Title: Proteins of the primary motor cortex of domestic pig (Sus scrofa), from formalin-fixed paraffin-embedded tissue (rows 1–212 of 849)

Formalin-fixed, paraffin-embedded sections of the left and right primary motor cortex of domestic pigs were used for protein extraction and shotgun mass spectrometry. The primary motor cortex is the region that drives voluntary movement. These pigs were studied alongside wild boars, the undomesticated form of the same species, to examine how domestication may have affected the brain. Fixation can lower the recovery of some proteins compared with fresh tissue.

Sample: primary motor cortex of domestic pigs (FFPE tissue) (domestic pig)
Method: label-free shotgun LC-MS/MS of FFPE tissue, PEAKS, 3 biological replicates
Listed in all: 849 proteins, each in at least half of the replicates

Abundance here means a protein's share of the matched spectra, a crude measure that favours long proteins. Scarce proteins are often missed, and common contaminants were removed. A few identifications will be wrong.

1. SPTAN1 Spectrin alpha, non-erythrocytic 1 [A0A286ZXS0] — 1.7%
2. SPTBN1 Spectrin beta chain [A0A287BDN2] — 1.5%
3. ATP1A1 Sodium/potassium-transporting ATPase subunit alpha [A0A4X1SUR0] — 1.3%
4. HK1 hexokinase [F1SUF2] — 1%
5. HSPA8 Heat shock protein family A (Hsp70) member 8 [A0A286ZWK2] — 0.93%
6. CNTN1 Contactin-1 [A0A287B9Q3] — 0.91%
7. TNR Tenascin R [A0A481CFE3] — 0.9%
8. YWHAE Tyrosine 3-monooxygenase/tryptophan 5-monooxygenase activation protein epsilon [A0A287A2R9] — 0.9%
9. ATP5F1B ATP synthase subunit beta [K7GLT8] — 0.87%
10. ATP5F1A ATP synthase F(1) complex subunit alpha, mitochondrial [P80021] — 0.85%
11. ACTB Actin, cytoplasmic 1 [Q6QAQ1] — 0.84%
12. PKM Pyruvate kinase [A0A286ZI36] — 0.82%
13. ATP2B2 Calcium-transporting ATPase [A0A287B705] — 0.8%
14. SNAP25 Multifunctional fusion protein [A0A4X1US56] — 0.79%
15. ATP1A3 Sodium/potassium-transporting ATPase subunit alpha [A0A286ZRK2] — 0.78%
16. DPYSL2 Dihydropyrimidinase like 2 [F1RJT3] — 0.78%
17. GNAO1 G protein subunit alpha o1 [A0A287A9G3] — 0.76%
18. PLEC Plectin [A0A287A8C7] — 0.72%
19. NFASC Neurofascin [A0A5G2QR89] — 0.72%
20. ATP1A2 Sodium/potassium-transporting ATPase subunit alpha-2 [D2WKD8] — 0.71%
21. CKB Creatine kinase B-type [Q29594] — 0.7%
22. GFAP Glial fibrillary acidic protein [F1RR02] — 0.66%
23. CNP 2',3'-cyclic-nucleotide 3'-phosphodiesterase [A0A287A9L8] — 0.66%
24. ALDOC Fructose-bisphosphate aldolase [A0A286ZWI1] — 0.65%
25. TUBA1B Tubulin alpha-1B chain [Q2XVP4] — 0.64%
26. ANXA6 Annexin [F1S0V3] — 0.6%
27. HSP90AA1 Heat shock protein HSP 90-alpha [O02705] — 0.6%
28. ENO2 phosphopyruvate hydratase [I3LCN1] — 0.58%
29. STXBP1 Syntaxin-binding protein 1 [F1RS11] — 0.57%
30. GAPDH Glyceraldehyde-3-phosphate dehydrogenase [P00355] — 0.57%
31. NCAM1 Neural cell adhesion molecule 1 [K7GPB6] — 0.56%
32. HSPA5 78 kDa glucose-regulated protein [A0A287BIL8] — 0.56%
33. MAP2 Microtubule-associated protein [A0A286ZLW8] — 0.55%
34. MBP Myelin basic protein [A0A287BHD4] — 0.55%
35. CLTC Clathrin heavy chain [I3LGD4] — 0.53%
36. MDH1 Malate dehydrogenase, cytoplasmic [P11708] — 0.51%
37. GLUD1 Glutamate dehydrogenase 1, mitochondrial [P42174] — 0.5%
38. TNC Tenascin C [I3LUI4] — 0.5%
39. ENO1 phosphopyruvate hydratase [A0A287B6S5] — 0.48%
40. VCP Transitional endoplasmic reticulum ATPase [P03974] — 0.48%
41. GDI1 Rab GDP dissociation inhibitor [I3L893] — 0.47%
42. MAP1A Microtubule associated protein 1A [A0A287AYD5] — 0.46%
43. CAMK2A calcium/calmodulin-dependent protein kinase [I3LNG5] — 0.46%
44. ATP2B4 Calcium-transporting ATPase [A0A287APC7] — 0.45%
45. TPI1 Triosephosphate isomerase [A0A288CFT0] — 0.44%
46. MDH2 Malate dehydrogenase, mitochondrial [P00346] — 0.44%
47. STX1B Syntaxin 1B [I3LIF3] — 0.43%
48. PPIA Peptidyl-prolyl cis-trans isomerase A [P62936] — 0.42%
49. BCAN Brevican [A0A287AHN9] — 0.41%
50. NEFL Neurofilament light chain [A0A287BNA7] — 0.41%
51. AP2A1 AP-2 complex subunit alpha [F1RH60] — 0.4%
52. VSNL1 Visinin like 1 [F2Z5E8] — 0.4%
53. NCAM2 Neural cell adhesion molecule 2 [A0A8D1GKA4] — 0.4%
54. MOG Myelin-oligodendrocyte glycoprotein [A0A287A7V5] — 0.39%
55. VDAC1 Non-selective voltage-gated ion channel VDAC1 [Q9MZ16] — 0.38%
56. GOT1 Aspartate aminotransferase, cytoplasmic [P00503] — 0.38%
57. NPEPPS Aminopeptidase [A0A5G2QES1] — 0.38%
58. P62802 Histone H4 — 0.38%
59. NCAN Neurocan [A0A8W4FKJ8] — 0.37%
60. MAP1B Microtubule associated protein 1B [A0A287BL20] — 0.37%
61. ATP6V1B2 Vacuolar proton pump subunit B [A0A4X1VDG8] — 0.36%
62. INA Alpha-internexin [F1S847] — 0.36%
63. CADM2 Cell adhesion molecule 2 [F1SK66] — 0.36%
64. HSP90B1 Endoplasmin [Q29092] — 0.35%
65. PRKAR2B Protein kinase cAMP-dependent type II regulatory subunit beta [A0A286ZNQ7] — 0.35%
66. SLC25A6 ADP/ATP translocase [A0A5G2RDZ2] — 0.35%
67. CACNA2D1 Calcium voltage-gated channel auxiliary subunit alpha2delta 1 [A0A287BIN3] — 0.33%
68. RAB3A Ras-related protein Rab-3A [Q06AU3] — 0.33%
69. TUBB2A Tubulin beta chain [A0A287AHL4] — 0.33%
70. PRDX2 Peroxiredoxin 2 [A0A287BAZ6] — 0.33%
71. PYGB Alpha-1,4 glucan phosphorylase [A0A287AT94] — 0.32%
72. TF Serotransferrin [P09571] — 0.32%
73. DYNC1H1 Dynein cytoplasmic 1 heavy chain 1 [A0A287B9W3] — 0.32%
74. YWHAZ 14-3-3 protein zeta/delta [A0A480PLY3] — 0.32%
75. THY1 Thy-1 cell surface antigen [A0A287B2P9] — 0.31%
76. GANAB Neutral alpha-glucosidase AB [P79403] — 0.31%
77. NRCAM Neuronal cell adhesion molecule [A0A287BHG0] — 0.31%
78. OPCML Opioid binding protein/cell adhesion molecule like [A0A8W4FNK2] — 0.3%
79. PPP3CA Serine/threonine-protein phosphatase [A0A5G2QAP9] — 0.3%
80. SLC25A12 Calcium-binding mitochondrial carrier protein Aralar1 [F1S086] — 0.3%
81. HBA Hemoglobin subunit alpha [P01965] — 0.29%
82. TUBB4A Tubulin beta chain [A0A480UV25] — 0.29%
83. SLC25A11 Mitochondrial 2-oxoglutarate/malate carrier protein [F1RFX9] — 0.29%
84. PDIA3 Protein disulfide-isomerase [F6QA08] — 0.29%
85. ATP6V1A V-type proton ATPase catalytic subunit A [Q29048] — 0.28%
86. ATP2B1 Plasma membrane calcium-transporting ATPase 1 [P23220] — 0.28%
87. RAB2A RAB2A, member RAS onco family [A0A480X841] — 0.28%
88. H1-2 Histone H2B [A0A8W4FCQ5] — 0.28%
89. HSP90AB1 Heat shock protein 90 alpha family class B member 1 [F1RQU2] — 0.27%
90. LDHB L-lactate dehydrogenase B chain [P00336] — 0.27%
91. HBB Globin family profile domain-containing protein [A0A5G2QRW3] — 0.27%
92. DPP6 Dipeptidyl aminopeptidase-like protein 6 [A0A5G2Q9N0] — 0.27%
93. PLP1 Myelin proteolipid protein [Q712P7] — 0.26%
94. DNM1 dynamin GTPase [I3LCZ7] — 0.26%
95. ATP2A2 Sarcoplasmic/endoplasmic reticulum calcium ATPase 2 [P11607] — 0.26%
96. GDI2 Rab GDP dissociation inhibitor [A0A5G2QSK4] — 0.26%
97. HSPD1 60 kDa heat shock protein, mitochondrial [A0A8W4FMW6] — 0.26%
98. MAG Myelin associated glycoprotein [A0A5G2QRY2] — 0.26%
99. CNTNAP1 Contactin associated protein 1 [A0A4X1TZ75] — 0.25%
100. HSPE1 10 kDa heat shock protein, mitochondrial [F1SMZ6] — 0.25%
101. ANK2 Ankyrin 2 [A0A5G2R203] — 0.25%
102. SPTBN2 Spectrin beta chain [A0A287B3A4] — 0.25%
103. GNB1 G protein subunit beta 1 [A0A4X1W8E1] — 0.24%
104. PARK7 protein deglycase [Q0R678] — 0.24%
105. ACTN4 Alpha-actinin-4 [A0A287A4Q7] — 0.24%
106. PGK1 Phosphoglycerate kinase 1 [Q7SIB7] — 0.24%
107. SCRN1 Secernin 1 [A0A287B8Z9] — 0.24%
108. ANXA5 Annexin [F2Z5C1] — 0.24%
109. SYT1 Synaptotagmin [F1RYK1] — 0.23%
110. ALDOA Fructose-bisphosphate aldolase [A0A287BFY0] — 0.23%
111. ARF3 ADP-ribosylation factor [A0A287B5T6] — 0.23%
112. SYNJ1 phosphoinositide 5-phosphatase [A0A287B624] — 0.23%
113. NSF Vesicle-fusing ATPase [F1RRS3] — 0.22%
114. NRXN1 Neurexin 1 [A0A287BBP3] — 0.22%
115. PHB2 Prohibitin [A0A5G2QT83] — 0.22%
116. GPD2 Glycerol-3-phosphate dehydrogenase [A0A286ZKW5] — 0.22%
117. VAT1 Synaptic vesicle membrane protein VAT-1 homolog [I3L9V2] — 0.22%
118. STX1A Syntaxin 1A [A0A5G2QVH0] — 0.22%
119. VAMP2 Vesicle associated membrane protein 2 [A0A5G2R276] — 0.22%
120. CTSD Cathepsin D [A0A286ZX26] — 0.21%
121. VDAC2 Non-selective voltage-gated ion channel VDAC2 [Q9MZ15] — 0.21%
122. PTPRZ1 protein-tyrosine-phosphatase [A0A287BQK7] — 0.21%
123. HSPA1B Heat shock 70 kDa protein 1B [Q6S4N2] — 0.21%
124. RAB6B RAB6B, member RAS onco family [A0A5G2QQB0] — 0.2%
125. AP2B1 AP complex subunit beta [A0A4X1T854] — 0.2%
126. EEF1A2 Elongation factor 1-alpha [B9W5V0] — 0.2%
127. BASP1 Brain acid soluble protein 1 [A0A287ALA0] — 0.2%
128. ATP1B1 Sodium/potassium-transporting ATPase subunit beta-1 [P05027] — 0.2%
129. CAND1 Cullin associated and neddylation dissociated 1 [F2Z5R6] — 0.19%
130. UBC/UBA52 Polyubiquitin-C [P0CG68] — 0.19%
131. HAPLN1 Hyaluronan and proteoglycan link protein 1 [F1REZ1] — 0.19%
132. TNNC2 Troponin C, skeletal muscle [P02587] — 0.19%
133. IGSF8 Immunoglobulin superfamily member 8 [A0A4X1VP56] — 0.19%
134. VIM Vimentin [P02543] — 0.19%
135. PCMT1 Protein-L-isoaspartate(D-aspartate) O-methyltransferase [P80895] — 0.19%
136. ICAM5 Intercellular adhesion molecule 5 [F1S3K1] — 0.18%
137. ATP5PO ATP synthase peripheral stalk subunit OSCP, mitochondrial [Q2EN81] — 0.18%
138. EPB41L3 Erythrocyte membrane protein band 4.1 like 3 [A0A287APA5] — 0.18%
139. CKMT1 Creatine kinase U-type, mitochondrial [Q29577] — 0.18%
140. PRDX1 Peroxiredoxin-1 [F1S3U9] — 0.18%
141. CRYM Ketimine reductase mu-crystallin [F1RPC8] — 0.18%
142. TKT Transketolase [A8U4R4] — 0.18%
143. DLAT Acetyltransferase component of pyruvate dehydrogenase complex [A0A5G2QLQ1] — 0.18%
144. TUBB Tubulin beta chain [Q767L7] — 0.17%
145. YWHAQ 14-3-3 protein theta [A0A5G2QZA1] — 0.17%
146. GPI Glucose-6-phosphate isomerase [P08059] — 0.17%
147. PHB1 Prohibitin [F2Z543] — 0.17%
148. SYN1 Synapsin 1 [B7TY10] — 0.17%
149. NCDN Neurochondrin [A0A287BK50] — 0.17%
150. PALM Paralemmin-1 [Q2MJV8] — 0.17%
151. HPRT1 Hypoxanthine-guanine phosphoribosyltransferase [Q45FY6] — 0.17%
152. SLC1A2 Amino acid transporter [A0A4X1SNF2] — 0.17%
153. PSAP Prosaposin [I3LS26] — 0.17%
154. TUBB4B Tubulin beta 4B class IVb [A0A287A217] — 0.17%
155. SLC25A22 Mitochondrial glutamate carrier 1 isoform X1 [F1RYY8] — 0.16%
156. EEF2 Eukaryotic translation elongation factor 2 [A0A4X1VS57] — 0.16%
157. SOD1 Superoxide dismutase [Cu-Zn] [P04178] — 0.16%
158. FABP3 Fatty acid-binding protein, heart [O02772] — 0.16%
159. VCAN Versican [F1SX62] — 0.16%
160. RAB11B RAB11B, member RAS onco family [F2Z5J9] — 0.16%
161. SFXN1 Sideroflexin-1 [A5A761] — 0.16%
162. P4HB Protein disulfide-isomerase [G9F6X8] — 0.16%
163. FSCN1 Fascin [C0LZL0] — 0.16%
164. HSPH1 Heat shock protein 105 kDa [F1RST0] — 0.16%
165. SLC25A3 Solute carrier family 25 member 3 [F1SQT3] — 0.16%
166. DLST Dihydrolipoyllysine-residue succinyltransferase component of 2-oxoglutarate dehydrogenase complex, mitochondrial [Q9N0F1] — 0.16%
167. YWHAH Tyrosine 3-monooxygenase/tryptophan 5-monooxygenase activation protein eta [F2Z4Y1] — 0.16%
168. ATP5F1C ATP synthase subunit gamma [A0A8X9AEI6] — 0.16%
169. PEBP1 Phosphatidylethanolamine-binding protein 1 [A0A4X1TTH9] — 0.16%
170. ACO2 Aconitate hydratase, mitochondrial [P16276] — 0.16%
171. ARHGDIA Rho GDP-dissociation inhibitor 1 [E7EI20] — 0.16%
172. GOT2 Aspartate aminotransferase, mitochondrial [P00506] — 0.16%
173. SLC3A2 Solute carrier family 3 member 2 [A0A5G2R2T5] — 0.15%
174. BSG Basigin [A0A5G2QGZ8] — 0.15%
175. ETFB Electron transfer flavoprotein subunit beta [Q6UAQ8] — 0.15%
176. RAB1B/RAB1A Ras-related protein Rab-1B [Q06AU7] — 0.15%
177. APOE Apolipoprotein E [P18650] — 0.15%
178. HAPLN2 Hyaluronan and proteoglycan link protein 2 [F1RP37] — 0.15%
179. NRXN3 Neurexin 3 [A0A4X1T3G5] — 0.15%
180. YWHAG 14-3-3 domain-containing protein [F2Z4Z1] — 0.15%
181. GPM6A Glycoprotein M6A [A0A8D0ZUK4] — 0.15%
182. PPIB Peptidyl-prolyl cis-trans isomerase [A0A286ZW70] — 0.15%
183. ANXA1 Annexin [F1SJB5] — 0.15%
184. EIF4A2 Eukaryotic initiation factor 4A-II [A0A4X1UGE4] — 0.15%
185. ATP6V0A1 V-type proton ATPase subunit a [F1S1D6] — 0.15%
186. SEPTIN5 Septin [A0A173G6H0] — 0.15%
187. PLCB1 1-phosphatidylinositol 4,5-bisphosphate phosphodiesterase [A0A480K9S0] — 0.14%
188. S100A14 Protein S100-A14 isoform X1 [F1SFV3] — 0.14%
189. PYGM Alpha-1,4 glucan phosphorylase [F1RQQ8] — 0.14%
190. HYOU1 Hypoxia up-regulated 1 [F1SAI8] — 0.14%
191. A0A4X1SYQ3 EF-hand domain-containing protein — 0.14%
192. STMN1 Stathmin [Q6DUB7] — 0.14%
193. RAB14 Ras-related protein Rab-14 [Q52NJ6] — 0.14%
194. Jup Junction plakoglobin [Q8WNW3] — 0.14%
195. AGRN Agrin [A0A286ZS39] — 0.14%
196. PRDX6 Peroxiredoxin-6 [Q9TSX9] — 0.14%
197. SLC1A3 Amino acid transporter [A0A8W4F8R6] — 0.14%
198. CRMP1 Collapsin response mediator protein 1 [A0A287BBD8] — 0.14%
199. DNM1L Dynamin-1-like protein [A0A287BMW9] — 0.14%
200. ACAT2 Acetyl-CoA acetyltransferase 2 [A0A287AHQ0] — 0.14%
201. SARS1 serine--tRNA ligase [F1S5Z3] — 0.14%
202. PFN2 Profilin [I3L660] — 0.14%
203. SIRT2 NAD-dependent protein deacetylase sirtuin-2 [A0A5G2QQH9] — 0.13%
204. PDIA6 Protein disulfide-isomerase A6 [A0A4X1UE23] — 0.13%
205. RALA RAS like proto-oncogene A [I3LAJ6] — 0.13%
206. SCARB2 Lysosome membrane protein 2 [F1RYT3] — 0.13%
207. UQCRC1 Ubiquinol-cytochrome c reductase core protein 1 [F1SKM0] — 0.13%
208. PAK1 non-specific serine/threonine protein kinase [A0A5G2QRJ6] — 0.13%
209. NPTN Neuroplastin [F1SIC5] — 0.13%
210. SPR Sepiapterin reductase [A0A480ZCU6] — 0.13%
211. DSP Desmoplakin [F1RW75] — 0.13%
212. CCT3 T-complex protein 1 subunit gamma [A0A5G2Q9C7] — 0.13%

Spectrins, sodium–potassium ATPase alpha subunits, hexokinase 1 and mitochondrial ATP synthase head the list, as expected for energy-demanding neural tissue. Extracellular-matrix proteins of the brain, including tenascin R, tenascin C and brevican, rank high, alongside myelin (MBP, CNP) and astrocyte (GFAP) markers. An immunoglobulin-like protein most likely comes from blood in the tissue.